Proteins co-purifying with tagged ATP synthase γ-subunit in human HEK293 cells lacking the ε-subunit

The γ-subunit of mitochondrial ATP synthase forms the central stalk with the δ- and ε-subunits, and this stalk joins the c-ring to make the rotor. Here a γ-subunit carrying C-terminal FLAG and Strep II tags was expressed in HEK293 cells in which the ε-subunit gene had been disrupted by CRISPR. Its partners were purified from solubilised mitochondria on Strep-Tactin and compared by SILAC with a pull-down of the similarly tagged, unrelated mitochondrial methyltransferase CSKMT. The question is whether γ can still recruit other subunits, including the catalytic α- and β-subunits, without ε.

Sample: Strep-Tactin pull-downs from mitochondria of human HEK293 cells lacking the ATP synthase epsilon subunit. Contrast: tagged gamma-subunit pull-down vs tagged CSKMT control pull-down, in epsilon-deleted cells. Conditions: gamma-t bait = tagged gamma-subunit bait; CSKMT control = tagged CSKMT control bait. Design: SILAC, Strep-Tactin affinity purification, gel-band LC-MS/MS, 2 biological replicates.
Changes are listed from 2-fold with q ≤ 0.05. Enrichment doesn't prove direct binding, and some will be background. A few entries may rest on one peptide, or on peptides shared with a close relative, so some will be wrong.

Of 317 proteins tested, 1 was enriched.

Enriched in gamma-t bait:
ATP5F1C, ATP synthase F(1) complex subunit gamma, mitochondrial [P36542]	6.8×, q=0.0005

The tagged γ-subunit was clearly enriched over the control pull-down. The ε-deleted cells are a single CRISPR-derived clone, so the two biological replicates do not come from independent clones.